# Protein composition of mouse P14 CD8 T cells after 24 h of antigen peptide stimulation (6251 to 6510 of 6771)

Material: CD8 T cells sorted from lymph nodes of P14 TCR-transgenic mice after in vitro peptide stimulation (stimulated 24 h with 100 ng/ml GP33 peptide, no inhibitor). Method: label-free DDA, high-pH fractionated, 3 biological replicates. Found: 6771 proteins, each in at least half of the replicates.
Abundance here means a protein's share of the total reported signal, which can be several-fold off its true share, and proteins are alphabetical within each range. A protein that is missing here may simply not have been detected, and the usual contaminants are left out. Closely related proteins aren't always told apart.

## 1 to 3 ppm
Mth938 domain-containing protein (Aamdc) [Q8R0P4]
ATP-binding cassette sub-family C member 5 (Abcc5) [Q9R1X5]
Alpha/beta hydrolase domain-containing protein 17A (Abhd17a) [Q99JW1]
DNA oxidative demethylase ALKBH2 (Alkbh2) [Q6P6J4]
Ankyrin repeat domain-containing protein 54 (Ankrd54) [Q91WK7]
Adenine nucleotide translocase lysine N-methyltransferase (Antkmt) [Q501J2]
Annexin A3 (Anxa3) [O35639]
AP1AR (Ap1ar) [E9PYF7]
AP-1 complex subunit sigma-2 (Ap1s2) [Q9DB50]
Apoptosis-resistant E3 ubiquitin protein ligase 1 (Arel1) [Q8CHG5]
Rho GTPase-activating protein 19 (Arhgap19) [Q8BRH3]
AT-rich interactive domain-containing protein 5B (Arid5b) [Q8BM75]
Armadillo repeat containing, X-linked 4 (Armcx4) [E9PWM3]
Arf-GAP with SH3 domain, ANK repeat and PH domain-containing protein 2 (Asap2) [Q7SIG6]
Abnormal spindle-like microcephaly-associated protein homolog (Aspm) [Q8CJ27]
Polycomb group protein ASXL1 (Asxl1) [P59598]
Putative Polycomb group protein ASXL2 (Asxl2) [Q8BZ32]
Autophagy-related protein 13 (Atg13) [Q91YI1]
V-type proton ATPase 116 kDa subunit a 1 (Atp6v0a1) [Q9Z1G4]
Phospholipid-transporting ATPase IA (Atp8a1) [P70704]
ATP synthase subunit C lysine N-methyltransferase (Atpsckmt) [Q9D1Z3]
ATR-interacting protein (Atrip) [Q8BMG1]
Beta-1,3-galactosyltransferase 6 (B3galt6) [Q91Z92]
Biogenesis of lysosome-related organelles complex 1 subunit 4 (Bloc1s4) [Q8VED2]
Golgin-45 (Blzf1) [Q8R2X8]
Bromodomain and WD repeat-containing protein 1 (Brwd1) [Q921C3]
C2 domain-containing protein 3 (C2cd3) [Q52KB6]
Calcium-binding and coiled-coil domain-containing protein 1 (Calcoco1) [Q8CGU1]
Caspase recruitment domain family, member 6 (Card6) [E9PWH2]
Caspase-1 (Casp1) [P29452]
Coiled-coil domain-containing protein 71 (Ccdc71) [Q8VEG0]
Coiled-coil domain-containing protein 92 (Ccdc92) [Q8VDN4]
Cyclin-C (Ccnc) [Q62447]
B-cell differentiation antigen CD72 (Cd72) [P21855]
CD81 antigen (Cd81) [P35762]
Centromere protein O (Cenpo) [Q8K015]
Centrin-4 (Cetn4) [Q8K4K1]
Coiled-coil-helix-coiled-coil-helix domain-containing protein 5 (Chchd5) [Q9CQP3]
Chromodomain-helicase-DNA-binding protein 6 (Chd6) [A3KFM7]
Carbohydrate sulfotransferase 12 (Chst12) [Q99LL3]
Cyclin-dependent kinase 2-interacting protein (Cinp) [Q9D0V8]
CDGSH iron-sulfur domain-containing protein 3, mitochondrial (Cisd3) [B1AR13]
H(+)/Cl(-) exchange transporter 7 (Clcn7) [O70496]
Centrobin (Cntrob) [Q8CB62]
Cytochrome c oxidase assembly factor 8 (Coa8) [Q9CQW7]
Cytochrome c oxidase subunit 7A2, mitochondrial (Cox7a2) [P48771]
Centrosomal P4.1-associated protein (Cpap) [Q569L8]
Cytotoxic and regulatory T-cell molecule (Crtam) [Q149L7]
CREB-regulated transcription coactivator 1 (Crtc1) [Q68ED7]
Cytoplasmic FMR1-interacting protein 1 (Cyfip1) [Q7TMB8]
Cysteine and histidine-rich protein 1 (Cyhr1) [Q9QXA1]
D-2-hydroxyglutarate dehydrogenase, mitochondrial (D2hgdh) [Q8CIM3]
Protein artemis (Dclre1c) [Q8K4J0]
Putative hydrolase DDAH2 (Ddah2) [Q99LD8]
DEP domain-containing protein 1B (Depdc1b) [Q8BH88]
GATOR1 complex protein DEPDC5 (Depdc5) [P61460]
Dynamin-binding protein (Dnmbp) [Q6TXD4]
Diphthamide biosynthesis protein 3 (Dph3) [Q8K0W9]
Protein dpy-30 homolog (Dpy30) [Q99LT0]
Dual specificity protein phosphatase 7 (Dusp7) [Q91Z46]
Transcription factor E2F6 (E2f6) [O54917]
E3 SUMO-protein ligase EGR2 (Egr2) [P08152]
Eukaryotic translation initiation factor 2-alpha kinase 3 (Eif2ak3) [Q9Z2B5]
Endonuclease V (Endov) [Q8C9A2]
Ectonucleoside triphosphate diphosphohydrolase 4 (Entpd4) [Q9DBT4]
Endosome-associated-trafficking regulator 1 (Entr1) [A2AIW0]
EGF domain-specific O-linked N-acetylglucosamine transferase (Eogt) [Q8BYW9]
Ewing's tumor-associated antigen 1 homolog (Etaa1) [Q5SVT3]
Protein FAM204A (Fam204a) [Q8C6C7]
Protein FAM3A (Fam3a) [Q9D8T0]
F-box/LRR-repeat protein 20 (Fbxl20) [Q9CZV8]
F-box only protein 4 (Fbxo4) [Q8CHQ0]
F-box/SPRY domain-containing protein 1 (Fbxo45) [Q8K3B1]
Forkhead box protein M1 (Foxm1) [O08696]
FAD-dependent oxidoreductase domain-containing protein 2 (Foxred2) [Q3USW5]
Fucose-1-phosphate guanylyltransferase (Fpgt) [G5E8F4]
GDP-fucose protein O-fucosyltransferase 4 (Fut11) [Q8BHC9]
Fizzy-related protein homolog (Fzr1) [Q9R1K5]
Polypeptide N-acetylgalactosaminyltransferase 10 (Galnt10) [Q6P9S7]
Glycerol kinase 5 (Gk5) [Q8BX05]
D-glucuronyl C5-epimerase (Glce) [Q9EPS3]
Guanine nucleotide-binding protein subunit beta-like protein 1 (Gnb1l) [Q9EQ15]
G patch domain and ankyrin repeat-containing protein 1 (Gpank1) [Q61858]
tRNA-queuosine alpha-mannosyltransferase (Gtdc1) [Q8BW56]
General transcription factor 3C polypeptide 6 (Gtf3c6) [Q9D8P7]
5-taurinomethyluridine-[tRNA] synthase subunit GTPB3, mitochondrial (Gtpbp3) [Q923K4]
Putative GTP-binding protein 6 (Gtpbp6) [Q3U6U5]
GDNF-inducible zinc finger protein 1 (Gzf1) [Q4VBD9]
Histone H2B type 1-K (H2bc12) [Q8CGP1]
2-hydroxyacyl-CoA lyase 1 (Hacl1) [Q9QXE0]
HAUS augmin-like complex subunit 2 (Haus2) [Q9CQS9]
Zinc finger protein 40 (Hivep1) [Q03172]
Interleukin-2 (Il2) [P04351]
Mitochondrial inner membrane protease subunit 2 (Immp2l) [Q8BPT6]
Actin-binding protein IPP (Ipp) [P28575]
Interleukin-1 receptor-associated kinase 1 (Irak1) [Q62406]
Isochorismatase domain-containing protein 2B (Isoc2b) [Q9DCC7]
Integral membrane protein 2A (Itm2a) [Q61500]
Bifunctional peptidase and (3S)-lysyl hydroxylase Jmjd7 (Jmjd7) [P0C872]
Transcription factor Jun (Jun) [P05627]
Kelch repeat and BTB domain-containing protein 2 (Kbtbd2) [G3X9X1]
Kelch repeat and BTB domain-containing protein 8 (Kbtbd8) [Q3UQV5]
BTB/POZ domain-containing adapter for CUL3-mediated RhoA degradation protein 1 (Kctd13) [Q8BGV7]
Kelch-like protein 22 (Klhl22) [Q99JN2]
Kelch-like protein 25 (Klhl25) [Q8R2P1]
Protein Lines homolog 1 (Lins1) [Q3U1D0]
Hormone-sensitive lipase (Lipe) [P54310]
Octanoyl-[acyl-carrier-protein]:protein N-octanoyltransferase LIPT2, mitochondrial (Lipt2) [Q9D009]
Low-density lipoprotein receptor-related protein 6 (Lrp6) [O88572]
Leucine-rich repeat-containing protein 14 (Lrrc14) [Q8VC16]
Volume-regulated anion channel subunit LRRC8A (Lrrc8a) [Q80WG5]
Tyrosine-protein kinase Lyn (Lyn) [P25911]
Melanoma-associated antigen E1 (Magee1) [Q6PCZ4]
Membrane-associated guanylate kinase, WW and PDZ domain-containing protein 3 (Magi3) [Q9EQJ9]
N6-Methyl-AMP deaminase (Mapda) [Q80SY6]
Mitogen-activated protein kinase-binding protein 1 (Mapkbp1) [Q6NS57]
MBT domain-containing protein 1 (Mbtd1) [Q6P5G3]
DNA helicase MCM9 (Mcm9) [Q2KHI9]
Multiple C2 and transmembrane domain-containing protein 2 (Mctp2) [Q5RJH2]
Methyltransferase-like protein 22 (Mettl22) [Q8R1C6]
tRNA N(3)-cytidine methyltransferase METTL6 (Mettl6) [Q8BVH9]
RNA-binding E3 ubiquitin-protein ligase MEX3C (Mex3c) [Q05A36]
Mid1-interacting protein 1 (Mid1ip1) [Q9CQ20]
Ubiquitin carboxyl-terminal hydrolase MINDY-1 (Mindy1) [Q76LS9]
Ubiquitin carboxyl-terminal hydrolase MINDY-2 (Mindy2) [Q6PDI6]
MPN domain-containing protein (Mpnd) [Q3TV65]
Mpv17-like protein 2 (Mpv17l2) [Q8VIK2]
MRN complex-interacting protein (Mrnip) [Q9D1F5]
Metal regulatory transcription factor 1 (Mtf1) [Q07243]
Methenyltetrahydrofolate synthase domain-containing protein (Mthfsd) [Q3URQ7]
Mitochondrial nucleoid-associated protein 1 (Mtnap1) [Q6PIX9]
Myoneurin (Mynn) [Q99MD8]
Glutamine-dependent NAD(+) synthetase (Nadsyn1) [Q711T7]
Alpha/beta-tubulin-N-acetyltransferase 9 (Nat9) [Q3UG98]
Serine/threonine-protein kinase Nek4 (Nek4) [Q9Z1J2]
Nuclear factor 1 C-type (Nfic) [P70255]
Protein Niban 2 (Niban2) [Q8R1F1]
GATOR1 complex protein NPRL2 (Nprl2) [Q9WUE4]
GATOR1 complex protein NPRL3 (Nprl3) [Q8VIJ8]
Uridine diphosphate glucose pyrophosphatase NUDT22 (Nudt22) [Q9DD16]
Protein Mis18-beta (Oip5) [A2AQ14]
Bifunctional 3'-phosphoadenosine 5'-phosphosulfate synthase 2 (Papss2) [O88428]
Programmed cell death protein 7 (Pdcd7) [Q9WTY1]
Plasmanylethanolamine desaturase 1 (Peds1) [Q99LQ7]
Peroxisome assembly protein 12 (Pex12) [Q8VC48]
Protein-glucosylgalactosylhydroxylysine glucosidase (Pgghg) [Q8BP56]
PH domain leucine-rich repeat-containing protein phosphatase 2 (Phlpp2) [Q8BXA7]
Phosphatidylinositol 4-kinase type 2-beta (Pi4k2b) [Q8CBQ5]
Phosphatidylinositol glycan anchor biosynthesis, class G (Pigg) [D3Z4I0]
Procollagen-lysine,2-oxoglutarate 5-dioxygenase 1 (Plod1) [Q9R0E2]
Patatin-like phospholipase domain-containing protein 2 (Pnpla2) [Q8BJ56]
DNA polymerase subunit gamma-2 (Polg2) [Q9QZM2]
POU domain, class 2, transcription factor 2 (Pou2f2) [Q00196]
5'-AMP-activated protein kinase subunit gamma-2 (Prkag2) [Q91WG5]
Proline and serine-rich protein 1 (Proser1) [Q5PRE5]
Presenilin-1 (Psen1) [P49769]
Ester hydrolase C11orf54 homolog (Q91V76)
Bombesin receptor-activated protein C6orf89 homolog (Q99KU6)
Ras-related protein Rab-28 (Rab28) [Q99KL7]
Ras-related protein Rab-2B (Rab2b) [P59279]
Ras association (RalGDS/AF-6) and pleckstrin homology domains 1 (Raph1) [F2Z3U3]
Ras GTPase-activating protein 4 (Rasa4) [Q6PFQ7]
Arginine-glutamic acid dipeptide repeats protein (Rere) [Q80TZ9]
DNA-binding protein RFXANK (Rfxank) [Q9Z205]
Regulatory factor X-associated protein (Rfxap) [Q8VCG9]
Regulator of cell cycle RGCC (Rgcc) [Q9DBX1]
RAB6A-GEF complex partner protein 2 (Rgp1) [Q8BHT7]
Guanine nucleotide exchange factor subunit RIC1 (Ric1) [Q69ZJ7]
2-5A-dependent ribonuclease (Rnasel) [Q05921]
E3 ubiquitin-protein ligase RNF34 (Rnf34) [Q99KR6]
Protein fantom (Rpgrip1l) [Q8CG73]
RING finger and SPRY domain-containing protein 1 (Rspry1) [Q8BVR6]
RUS family member 1 (Rusf1) [Q91W34]
SAC3 domain-containing protein 1 (Sac3d1) [A6H687]
Sodium channel and clathrin linker 1 (Sclt1) [G5E861]
Histone-lysine N-methyltransferase SETD5 (Setd5) [Q5XJV7]
SH3 domain-binding protein 5-like (Sh3bp5l) [Q99LH9]
Sialate O-acetylesterase (Siae) [P70665]
Serine/threonine-protein kinase SIK2 (Sik2) [Q8CFH6]
Suppressor of IKBKE 1 (Sike1) [Q9CPR7]
Src kinase-associated phosphoprotein 2 (Skap2) [Q3UND0]
S-phase kinase-associated protein 2 (Skp2) [Q9Z0Z3]
Natural resistance-associated macrophage protein 2 (Slc11a2) [P49282]
Monocarboxylate transporter 7 (Slc16a6) [B1AT66]
Solute carrier family 23 member 2 (Slc23a2) [Q9EPR4]
Mitochondrial thiamine pyrophosphate carrier (Slc25a19) [Q9DAM5]
Kidney mitochondrial carrier protein 1 (Slc25a30) [Q9CR58]
UDP-galactose translocator (Slc35a2) [Q9R0M8]
Adenosine 3'-phospho 5'-phosphosulfate transporter 1 (Slc35b2) [Q91ZN5]
Sodium/myo-inositol cotransporter (Slc5a3) [Q9JKZ2]
Sodium/hydrogen exchanger 9 (Slc9a9) [Q8BZ00]
Solute carrier organic anion transporter family member 4A1 (Slco4a1) [Q8K078]
Protein sprouty homolog 1 (Spry1) [Q9QXV9]
Sterol regulatory element-binding protein 1 (Srebf1) [Q9WTN3]
CMP-N-acetylneuraminate-beta-galactosamide-alpha-2,3-sialyltransferase 1 (St3gal1) [P54751]
Serine/threonine/tyrosine-interacting protein (Styx) [Q60969]
Histone-lysine N-methyltransferase SUV39H2 (Suv39h2) [Q9EQQ0]
AP-4 complex accessory subunit Tepsin (Tepsin) [Q3U3N6]
Transforming growth factor-beta receptor-associated protein 1 (Tgfbrap1) [Q3UR70]
Acyl-coenzyme A thioesterase THEM4 (Them4) [Q3UUI3]
Threonine synthase-like 1 (Thnsl1) [Q8BH55]
T-cell immunoreceptor with Ig and ITIM domains (Tigit) [P86176]
TM2 domain-containing protein 3 (Tm2d3) [Q8BJ83]
Transmembrane protein 161B (Tmem161b) [Q8C2L6]
Transmembrane protein 168 (Tmem168) [Q91VX9]
Transmembrane protein 59 (Tmem59) [Q9QY73]
Poly [ADP-ribose] polymerase tankyrase-1 (Tnks) [Q6PFX9]
TOM1-like protein 2 (Tom1l2) [Q5SRX1]
Two pore calcium channel protein 1 (Tpcn1) [Q9EQJ0]
Thiopurine S-methyltransferase (Tpmt) [O55060]
E3 ubiquitin-protein ligase TRAF7 (Traf7) [Q922B6]
Trafficking protein, kinesin binding 2 (Trak2) [Q6P9N8]
Tripartite motif-containing protein 44 (Trim44) [Q9QXA7]
E3 ubiquitin-protein ligase TRIM8 (Trim8) [Q99PJ2]
Testis-specific Y-encoded-like protein 1 (Tspyl1) [O88852]
Protein tweety homolog 3 (Ttyh3) [Q6P5F7]
Golgi apparatus membrane protein TVP23 homolog B (Tvp23b) [Q9D8T4]
Thioredoxin domain-containing protein 15 (Txndc15) [Q6P6J9]
Thioredoxin-interacting protein (Txnip) [Q8BG60]
Splicing factor U2AF 26 kDa subunit (U2af1l4) [Q8BGJ9]
Ubiquitin-associated protein 1 (Ubap1) [Q8BH48]
Ubiquitin-like protein 3 (Ubl3) [Q9Z2M6]
Protein unc-119 homolog A (Unc119) [Q9Z2R6]
Putative E3 ubiquitin-protein ligase UNKL (Unkl) [Q5FWH2]
Ubiquitin-related modifier 1 (Urm1) [Q9D2P4]
Ubiquitin carboxyl-terminal hydrolase 12 (Usp12) [Q9D9M2]
Ubiquitin carboxyl-terminal hydrolase 32 (Usp32) [F8VPZ3]
Ubiquitin carboxyl-terminal hydrolase 40 (Usp40) [Q8BWR4]
GATOR2 complex protein WDR24 (Wdr24) [Q8CFJ9]
YY1-associated factor 2 (Yaf2) [Q99LW6]
Zinc finger and BTB domain-containing protein 17 (Zbtb17) [Q60821]
Zinc finger FYVE domain-containing protein 26 (Zfyve26) [Q5DU37]
Protrudin (Zfyve27) [Q3TXX3]
Zinc finger protein with KRAB and SCAN domains 3 (Zkscan3) [Q91VW9]
Zinc finger MYM-type protein 5 (Zmym5) [Q3U2E2]
Zinc finger protein 48 (Znf48) [Q3US17]
Zinc finger and SCAN domain-containing protein 26 (Zscan26) [Q5RJ54]

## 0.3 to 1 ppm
Jouberin (Ahi1) [Q8K3E5]
Phospholipid-transporting ATPase ID (Atp8b2) [P98199]
Biotinidase (Btd) [Q8CIF4]
Cyclin-T2 (Ccnt2) [Q7TQK0]
Serine-rich coiled-coil domain-containing protein 2 (Ccser2) [Q3UHI0]
Cytoplasmic polyadenylation element-binding protein 4 (Cpeb4) [Q7TN98]
DNA excision repair protein ERCC-8 (Ercc8) [Q8CFD5]
Potassium channel tetramerisation domain containing 17 (Kctd17) [E0CZ97]
NKG2-D type II integral membrane protein (Klrk1) [O54709]
Microtubule-associated protein 1B (Map1b) [P14873]
Molybdenum cofactor biosynthesis protein 1 (Mocs1) [Q5RKZ7]
Transcription termination factor 1a, mitochondrial (Mterf1a/Mterf1b) [Q8CHZ9]
2-oxoglutarate and iron-dependent oxygenase domain-containing protein 2 (Ogfod2) [Q9CQ04]
P2X purinoceptor 4 (P2rx4) [Q9JJX6]
Protein PAXX (Paxx) [Q8K0Y7]
Pleckstrin homology domain-containing family M member 1 (Plekhm1) [Q7TSI1]
Plexin-D1 (Plxnd1) [Q3UH93]
Peroxynitrite isomerase THAP4 (Thap4) [Q6P3Z3]
tRNA:m(4)X modification enzyme TRM13 homolog (Trmt13) [Q8BYH3]
Ubiquitin domain-containing protein 2 (Ubtd2) [Q6PGH0]
WD repeat-containing protein 90 (Wdr90) [Q6ZPG2]
Zinc finger protein ZFPM1 (Zfpm1) [O35615]
Zinc finger protein 787 (Znf787) [Q8BIF9]